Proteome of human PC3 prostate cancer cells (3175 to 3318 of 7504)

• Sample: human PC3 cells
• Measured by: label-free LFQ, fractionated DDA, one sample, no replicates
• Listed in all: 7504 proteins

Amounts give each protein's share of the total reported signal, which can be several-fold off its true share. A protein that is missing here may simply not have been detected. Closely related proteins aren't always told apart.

{"rank": 3175, "gene": "NCOR1", "accession": "O75376", "name": "Nuclear receptor corepressor 1", "abundance (ppm)": 28}
{"rank": 3176, "gene": "SPAG5", "accession": "Q96R06", "name": "Sperm-associated antigen 5", "abundance (ppm)": 28}
{"rank": 3177, "gene": "KMT2C", "accession": "Q8NEZ4", "name": "Histone-lysine N-methyltransferase 2C", "abundance (ppm)": 28}
{"rank": 3178, "gene": "DPH5", "accession": "Q9H2P9", "name": "Diphthine methyl ester synthase", "abundance (ppm)": 28}
{"rank": 3179, "gene": "PAXX", "accession": "Q9BUH6", "name": "Protein PAXX", "abundance (ppm)": 28}
{"rank": 3180, "gene": "ZCCHC8", "accession": "Q6NZY4", "name": "Zinc finger CCHC domain-containing protein 8", "abundance (ppm)": 28}
{"rank": 3181, "gene": "INTS4", "accession": "Q96HW7", "name": "Integrator complex subunit 4", "abundance (ppm)": 28}
{"rank": 3182, "gene": "HAUS6", "accession": "Q7Z4H7", "name": "HAUS augmin-like complex subunit 6", "abundance (ppm)": 28}
{"rank": 3183, "gene": "LAMC1", "accession": "P11047", "name": "Laminin subunit gamma-1", "abundance (ppm)": 28}
{"rank": 3184, "gene": "RPS6KB1", "accession": "P23443", "name": "Ribosomal protein S6 kinase beta-1", "abundance (ppm)": 28}
{"rank": 3185, "gene": "Q5U0L9", "accession": "Q5U0L9", "name": "Homer protein homolog 3", "abundance (ppm)": 28}
{"rank": 3186, "gene": "CSNK1E", "accession": "P49674", "name": "Casein kinase I isoform epsilon", "abundance (ppm)": 28}
{"rank": 3187, "gene": "WIPI2", "accession": "Q9Y4P8", "name": "WD repeat domain phosphoinositide-interacting protein 2", "abundance (ppm)": 28}
{"rank": 3188, "gene": "NVL", "accession": "O15381", "name": "Nuclear valosin-containing protein-like", "abundance (ppm)": 28}
{"rank": 3189, "gene": "NRBF2", "accession": "Q96F24", "name": "Nuclear receptor-binding factor 2", "abundance (ppm)": 28}
{"rank": 3190, "gene": "CMC1", "accession": "Q7Z7K0", "name": "COX assembly mitochondrial protein homolog", "abundance (ppm)": 28}
{"rank": 3191, "gene": "TBK1", "accession": "Q9UHD2", "name": "Serine/threonine-protein kinase TBK1", "abundance (ppm)": 28}
{"rank": 3192, "gene": "QNG1", "accession": "Q5T6V5", "name": "Queuosine 5'-phosphate N-glycosylase/hydrolase", "abundance (ppm)": 28}
{"rank": 3193, "gene": "MSTO1", "accession": "Q9BUK6", "name": "Protein misato homolog 1", "abundance (ppm)": 28}
{"rank": 3194, "gene": "MRPL15", "accession": "Q9P015", "name": "Large ribosomal subunit protein uL15m", "abundance (ppm)": 28}
{"rank": 3195, "gene": "AAMDC", "accession": "Q9H7C9", "name": "Mth938 domain-containing protein", "abundance (ppm)": 28}
{"rank": 3196, "gene": "SP100", "accession": "P23497", "name": "Nuclear autoantigen Sp-100", "abundance (ppm)": 28}
{"rank": 3197, "gene": "VPS50", "accession": "Q96JG6", "name": "Syndetin", "abundance (ppm)": 28}
{"rank": 3198, "gene": "SLC35A4", "accession": "L0R6Q1", "name": "SLC35A4 upstream open reading frame protein", "abundance (ppm)": 28}
{"rank": 3199, "gene": "ERICH5", "accession": "Q6P6B1", "name": "Glutamate-rich protein 5", "abundance (ppm)": 28}
{"rank": 3200, "gene": "NIT1", "accession": "Q86X76", "name": "Deaminated glutathione amidase", "abundance (ppm)": 28}
{"rank": 3201, "gene": "H3-3A/H3-5", "accession": "P84243", "name": "Histone H3.3", "abundance (ppm)": 28}
{"rank": 3202, "gene": "PRKACA", "accession": "P17612", "name": "cAMP-dependent protein kinase catalytic subunit alpha", "abundance (ppm)": 28}
{"rank": 3203, "gene": "MBLAC2", "accession": "Q68D91", "name": "Acyl-coenzyme A thioesterase MBLAC2", "abundance (ppm)": 28}
{"rank": 3204, "gene": "LSM6", "accession": "P62312", "name": "U6 snRNA-associated Sm-like protein LSm6", "abundance (ppm)": 28}
{"rank": 3205, "gene": "UBR2", "accession": "Q8IWV8", "name": "E3 ubiquitin-protein ligase UBR2", "abundance (ppm)": 28}
{"rank": 3206, "gene": "RBM15", "accession": "Q96T37", "name": "RNA-binding protein 15", "abundance (ppm)": 28}
{"rank": 3207, "gene": "GGH", "accession": "Q92820", "name": "Gamma-glutamyl hydrolase", "abundance (ppm)": 28}
{"rank": 3208, "gene": "GABPA", "accession": "Q06546", "name": "GA-binding protein alpha chain", "abundance (ppm)": 28}
{"rank": 3209, "gene": "PEX11B", "accession": "O96011", "name": "Peroxisomal membrane protein 11B", "abundance (ppm)": 28}
{"rank": 3210, "gene": "UBE2A", "accession": "P49459", "name": "Ubiquitin-conjugating enzyme E2 A", "abundance (ppm)": 28}
{"rank": 3211, "gene": "PIH1D1", "accession": "M0QYA2", "name": "PIH1 domain-containing protein 1", "abundance (ppm)": 28}
{"rank": 3212, "gene": "RBX1", "accession": "P62877", "name": "E3 ubiquitin-protein ligase RBX1", "abundance (ppm)": 28}
{"rank": 3213, "gene": "VPS39", "accession": "Q96JC1", "name": "Vam6/Vps39-like protein", "abundance (ppm)": 28}
{"rank": 3214, "gene": "HAS3", "accession": "O00219", "name": "Hyaluronan synthase 3", "abundance (ppm)": 28}
{"rank": 3215, "gene": "CCDC43", "accession": "Q96MW1", "name": "Coiled-coil domain-containing protein 43", "abundance (ppm)": 28}
{"rank": 3216, "gene": "POLR2L", "accession": "P62875", "name": "DNA-directed RNA polymerases I, II, and III subunit RPABC5", "abundance (ppm)": 28}
{"rank": 3217, "gene": "XRN1", "accession": "Q8IZH2", "name": "5'-3' exoribonuclease 1", "abundance (ppm)": 28}
{"rank": 3218, "gene": "PLCB4", "accession": "Q15147", "name": "1-phosphatidylinositol 4,5-bisphosphate phosphodiesterase beta-4", "abundance (ppm)": 28}
{"rank": 3219, "gene": "CNPY3", "accession": "Q9BT09", "name": "Protein canopy homolog 3", "abundance (ppm)": 28}
{"rank": 3220, "gene": "GCSH", "accession": "P23434", "name": "Glycine cleavage system H protein, mitochondrial", "abundance (ppm)": 28}
{"rank": 3221, "gene": "ELP2", "accession": "Q6IA86", "name": "Elongator complex protein 2", "abundance (ppm)": 28}
{"rank": 3222, "gene": "MRPL17", "accession": "Q9NRX2", "name": "Large ribosomal subunit protein bL17m", "abundance (ppm)": 28}
{"rank": 3223, "gene": "PBRM1", "accession": "Q86U86", "name": "Protein polybromo-1", "abundance (ppm)": 27}
{"rank": 3224, "gene": "DOHH", "accession": "Q9BU89", "name": "Deoxyhypusine hydroxylase", "abundance (ppm)": 27}
{"rank": 3225, "gene": "CENPB", "accession": "P07199", "name": "Major centromere autoantigen B", "abundance (ppm)": 27}
{"rank": 3226, "gene": "TAX1BP3", "accession": "O14907", "name": "Tax1-binding protein 3", "abundance (ppm)": 27}
{"rank": 3227, "gene": "TGOLN2", "accession": "O43493", "name": "Trans-Golgi network integral membrane protein 2", "abundance (ppm)": 27}
{"rank": 3228, "gene": "C2CD2", "accession": "Q9Y426", "name": "C2 domain-containing protein 2", "abundance (ppm)": 27}
{"rank": 3229, "gene": "TAOK3", "accession": "Q9H2K8", "name": "Serine/threonine-protein kinase TAO3", "abundance (ppm)": 27}
{"rank": 3230, "gene": "ATG16L1", "accession": "Q676U5", "name": "Autophagy-related protein 16-1", "abundance (ppm)": 27}
{"rank": 3231, "gene": "PDCD4", "accession": "Q53EL6", "name": "Programmed cell death protein 4", "abundance (ppm)": 27}
{"rank": 3232, "gene": "LANCL2", "accession": "Q9NS86", "name": "LanC-like protein 2", "abundance (ppm)": 27}
{"rank": 3233, "gene": "DHX37", "accession": "Q8IY37", "name": "Probable ATP-dependent RNA helicase DHX37", "abundance (ppm)": 27}
{"rank": 3234, "gene": "CPD", "accession": "O75976", "name": "Carboxypeptidase D", "abundance (ppm)": 27}
{"rank": 3235, "gene": "PALS1", "accession": "Q8N3R9", "name": "Protein PALS1", "abundance (ppm)": 27}
{"rank": 3236, "gene": "TIMM29", "accession": "Q9BSF4", "name": "Mitochondrial import inner membrane translocase subunit Tim29", "abundance (ppm)": 27}
{"rank": 3237, "gene": "MRPL40", "accession": "Q9NQ50", "name": "Large ribosomal subunit protein mL40", "abundance (ppm)": 27}
{"rank": 3238, "gene": "PLBD2", "accession": "Q8NHP8", "name": "Putative phospholipase B-like 2", "abundance (ppm)": 27}
{"rank": 3239, "gene": "LDLR", "accession": "P01130", "name": "Low-density lipoprotein receptor", "abundance (ppm)": 27}
{"rank": 3240, "gene": "REEP3", "accession": "Q6NUK4", "name": "Receptor expression-enhancing protein 3", "abundance (ppm)": 27}
{"rank": 3241, "gene": "UNC119B", "accession": "A6NIH7", "name": "Protein unc-119 homolog B", "abundance (ppm)": 27}
{"rank": 3242, "gene": "TCEA1", "accession": "P23193", "name": "Transcription elongation factor A protein 1", "abundance (ppm)": 27}
{"rank": 3243, "gene": "TERF2IP", "accession": "Q9NYB0", "name": "Telomeric repeat-binding factor 2-interacting protein 1", "abundance (ppm)": 27}
{"rank": 3244, "gene": "TACC2", "accession": "E7EMZ9", "name": "Transforming acidic coiled-coil containing protein 2", "abundance (ppm)": 27}
{"rank": 3245, "gene": "OXA1L", "accession": "Q15070", "name": "Mitochondrial inner membrane protein OXA1L", "abundance (ppm)": 27}
{"rank": 3246, "gene": "ALDH5A1", "accession": "P51649", "name": "Succinate-semialdehyde dehydrogenase, mitochondrial", "abundance (ppm)": 27}
{"rank": 3247, "gene": "NCK1", "accession": "P16333", "name": "SH2/SH3 adapter protein NCK1", "abundance (ppm)": 27}
{"rank": 3248, "gene": "FABP4", "accession": "P15090", "name": "Fatty acid-binding protein, adipocyte", "abundance (ppm)": 27}
{"rank": 3249, "gene": "NDUFB1", "accession": "O75438", "name": "NADH dehydrogenase [ubiquinone] 1 beta subcomplex subunit 1", "abundance (ppm)": 27}
{"rank": 3250, "gene": "CASP8", "accession": "B5BU46", "name": "Caspase-8", "abundance (ppm)": 27}
{"rank": 3251, "gene": "THOC5", "accession": "Q13769", "name": "THO complex subunit 5", "abundance (ppm)": 27}
{"rank": 3252, "gene": "ARFIP2", "accession": "P53365", "name": "Arfaptin-2", "abundance (ppm)": 27}
{"rank": 3253, "gene": "PM20D2", "accession": "Q8IYS1", "name": "Xaa-Arg dipeptidase", "abundance (ppm)": 27}
{"rank": 3254, "gene": "RBM42", "accession": "Q9BTD8", "name": "RNA-binding protein 42", "abundance (ppm)": 27}
{"rank": 3255, "gene": "RBBP9", "accession": "O75884", "name": "Serine hydrolase RBBP9", "abundance (ppm)": 27}
{"rank": 3256, "gene": "MVD", "accession": "P53602", "name": "Diphosphomevalonate decarboxylase", "abundance (ppm)": 27}
{"rank": 3257, "gene": "DCAF5", "accession": "Q96JK2", "name": "DDB1- and CUL4-associated factor 5", "abundance (ppm)": 27}
{"rank": 3258, "gene": "PPP1R9B", "accession": "Q96SB3", "name": "Neurabin-2", "abundance (ppm)": 27}
{"rank": 3259, "gene": "TACC3", "accession": "Q9Y6A5", "name": "Transforming acidic coiled-coil-containing protein 3", "abundance (ppm)": 27}
{"rank": 3260, "gene": "DENND4C", "accession": "Q5VZ89", "name": "DENN domain-containing protein 4C", "abundance (ppm)": 27}
{"rank": 3261, "gene": "NT5C", "accession": "Q8TCD5", "name": "5'(3')-deoxyribonucleotidase, cytosolic type", "abundance (ppm)": 27}
{"rank": 3262, "gene": "KANK2", "accession": "Q63ZY3", "name": "KN motif and ankyrin repeat domain-containing protein 2", "abundance (ppm)": 27}
{"rank": 3263, "gene": "NUP58", "accession": "Q9BVL2", "name": "Nucleoporin p58/p45", "abundance (ppm)": 27}
{"rank": 3264, "gene": "EMG1", "accession": "Q92979", "name": "Ribosomal RNA small subunit methyltransferase NEP1", "abundance (ppm)": 27}
{"rank": 3265, "gene": "RBL1", "accession": "P28749", "name": "Retinoblastoma-like protein 1", "abundance (ppm)": 27}
{"rank": 3266, "gene": "SIPA1L2", "accession": "Q9P2F8", "name": "Signal-induced proliferation-associated 1-like protein 2", "abundance (ppm)": 27}
{"rank": 3267, "gene": "NADK2", "accession": "Q4G0N4", "name": "NAD kinase 2, mitochondrial", "abundance (ppm)": 27}
{"rank": 3268, "gene": "PGM2L1", "accession": "Q6PCE3", "name": "Glucose 1,6-bisphosphate synthase", "abundance (ppm)": 27}
{"rank": 3269, "gene": "BABAM1", "accession": "Q9NWV8", "name": "BRISC and BRCA1-A complex member 1", "abundance (ppm)": 27}
{"rank": 3270, "gene": "AFAP1", "accession": "Q8N556", "name": "Actin filament-associated protein 1", "abundance (ppm)": 27}
{"rank": 3271, "gene": "RRAGA", "accession": "Q7L523", "name": "Ras-related GTP-binding protein A", "abundance (ppm)": 27}
{"rank": 3272, "gene": "KIF3B", "accession": "O15066", "name": "Kinesin-like protein KIF3B", "abundance (ppm)": 26}
{"rank": 3273, "gene": "MRPS10", "accession": "P82664", "name": "Small ribosomal subunit protein uS10m", "abundance (ppm)": 26}
{"rank": 3274, "gene": "GPX4", "accession": "P36969", "name": "Phospholipid hydroperoxide glutathione peroxidase GPX4", "abundance (ppm)": 26}
{"rank": 3275, "gene": "DNAJC19", "accession": "Q96DA6", "name": "Mitochondrial import inner membrane translocase subunit TIM14", "abundance (ppm)": 26}
{"rank": 3276, "gene": "CASP2", "accession": "P42575", "name": "Caspase-2", "abundance (ppm)": 26}
{"rank": 3277, "gene": "ALG2", "accession": "Q9H553", "name": "Alpha-1,3/1,6-mannosyltransferase ALG2", "abundance (ppm)": 26}
{"rank": 3278, "gene": "MTR", "accession": "Q99707", "name": "Methionine synthase", "abundance (ppm)": 26}
{"rank": 3279, "gene": "YIPF5", "accession": "Q969M3", "name": "Protein YIPF5", "abundance (ppm)": 26}
{"rank": 3280, "gene": "PPP6C", "accession": "O00743", "name": "Serine/threonine-protein phosphatase 6 catalytic subunit", "abundance (ppm)": 26}
{"rank": 3281, "gene": "MED12", "accession": "Q93074", "name": "Mediator of RNA polymerase II transcription subunit 12", "abundance (ppm)": 26}
{"rank": 3282, "gene": "LIG1", "accession": "P18858", "name": "DNA ligase 1", "abundance (ppm)": 26}
{"rank": 3283, "gene": "AFDN", "accession": "P55196", "name": "Afadin", "abundance (ppm)": 26}
{"rank": 3284, "gene": "ECD", "accession": "O95905", "name": "Protein ecdysoneless homolog", "abundance (ppm)": 26}
{"rank": 3285, "gene": "PSME3IP1", "accession": "Q9GZU8", "name": "PSME3-interacting protein", "abundance (ppm)": 26}
{"rank": 3286, "gene": "MCRIP1", "accession": "C9JLW8", "name": "Mapk-regulated corepressor-interacting protein 1", "abundance (ppm)": 26}
{"rank": 3287, "gene": "MPP2", "accession": "Q14168", "name": "MAGUK p55 subfamily member 2", "abundance (ppm)": 26}
{"rank": 3288, "gene": "KDM3B", "accession": "Q7LBC6", "name": "Lysine-specific demethylase 3B", "abundance (ppm)": 26}
{"rank": 3289, "gene": "DOP1B", "accession": "Q9Y3R5", "name": "Protein DOP1B", "abundance (ppm)": 26}
{"rank": 3290, "gene": "CCDC25", "accession": "Q86WR0", "name": "Coiled-coil domain-containing protein 25", "abundance (ppm)": 26}
{"rank": 3291, "gene": "ADPGK", "accession": "Q9BRR6", "name": "ADP-dependent glucokinase", "abundance (ppm)": 26}
{"rank": 3292, "gene": "RBFOX2/RBFOX1", "accession": "O43251", "name": "RNA binding protein fox-1 homolog 2", "abundance (ppm)": 26}
{"rank": 3293, "gene": "NELFCD", "accession": "Q8IXH7", "name": "Negative elongation factor C/D", "abundance (ppm)": 26}
{"rank": 3294, "gene": "ADD1", "accession": "P35611", "name": "Alpha-adducin", "abundance (ppm)": 26}
{"rank": 3295, "gene": "MRPL42", "accession": "Q9Y6G3", "name": "Large ribosomal subunit protein mL42", "abundance (ppm)": 26}
{"rank": 3296, "gene": "UBE2R2", "accession": "Q712K3", "name": "Ubiquitin-conjugating enzyme E2 R2", "abundance (ppm)": 26}
{"rank": 3297, "gene": "UNG", "accession": "P13051", "name": "Uracil-DNA glycosylase", "abundance (ppm)": 26}
{"rank": 3298, "gene": "ZC3HC1", "accession": "Q86WB0", "name": "Zinc finger C3HC-type protein 1", "abundance (ppm)": 26}
{"rank": 3299, "gene": "BLOC1S2", "accession": "Q6QNY1", "name": "Biogenesis of lysosome-related organelles complex 1 subunit 2", "abundance (ppm)": 26}
{"rank": 3300, "gene": "APPL2", "accession": "Q8NEU8", "name": "DCC-interacting protein 13-beta", "abundance (ppm)": 26}
{"rank": 3301, "gene": "APOOL", "accession": "Q6UXV4", "name": "MICOS complex subunit MIC27", "abundance (ppm)": 26}
{"rank": 3302, "gene": "EML3", "accession": "Q32P44", "name": "Echinoderm microtubule-associated protein-like 3", "abundance (ppm)": 26}
{"rank": 3303, "gene": "B7Z6D1", "accession": "B7Z6D1", "name": "DNA-directed RNA polymerase II subunit RPB3", "abundance (ppm)": 26}
{"rank": 3304, "gene": "EPM2AIP1", "accession": "Q7L775", "name": "EPM2A-interacting protein 1", "abundance (ppm)": 26}
{"rank": 3305, "gene": "LAD1", "accession": "Q6IPJ9", "name": "Ladinin-1", "abundance (ppm)": 26}
{"rank": 3306, "gene": "USP36", "accession": "Q9P275", "name": "Ubiquitin carboxyl-terminal hydrolase 36", "abundance (ppm)": 26}
{"rank": 3307, "gene": "ABHD12", "accession": "Q8N2K0", "name": "Lysophosphatidylserine lipase ABHD12", "abundance (ppm)": 26}
{"rank": 3308, "gene": "CAMSAP3", "accession": "Q9P1Y5", "name": "Calmodulin-regulated spectrin-associated protein 3", "abundance (ppm)": 26}
{"rank": 3309, "gene": "BCAP29", "accession": "Q9UHQ4", "name": "B-cell receptor-associated protein 29", "abundance (ppm)": 26}
{"rank": 3310, "gene": "FN1", "accession": "B7ZLE5", "name": "Fibronectin", "abundance (ppm)": 26}
{"rank": 3311, "gene": "ANKMY2", "accession": "Q8IV38", "name": "Ankyrin repeat and MYND domain-containing protein 2", "abundance (ppm)": 26}
{"rank": 3312, "gene": "FLYWCH2", "accession": "Q96CP2", "name": "FLYWCH family member 2", "abundance (ppm)": 26}
{"rank": 3313, "gene": "GOLPH3L", "accession": "Q9H4A5", "name": "Golgi phosphoprotein 3-like", "abundance (ppm)": 26}
{"rank": 3314, "gene": "SRBD1", "accession": "Q8N5C6", "name": "S1 RNA-binding domain-containing protein 1", "abundance (ppm)": 26}
{"rank": 3315, "gene": "LYRM7", "accession": "Q5U5X0", "name": "Complex III assembly factor LYRM7", "abundance (ppm)": 26}
{"rank": 3316, "gene": "SNX17", "accession": "Q15036", "name": "Sorting nexin-17", "abundance (ppm)": 26}
{"rank": 3317, "gene": "RTF2", "accession": "Q9BY42", "name": "Replication termination factor 2", "abundance (ppm)": 26}
{"rank": 3318, "gene": "PTPN2", "accession": "P17706", "name": "Tyrosine-protein phosphatase non-receptor type 2", "abundance (ppm)": 26}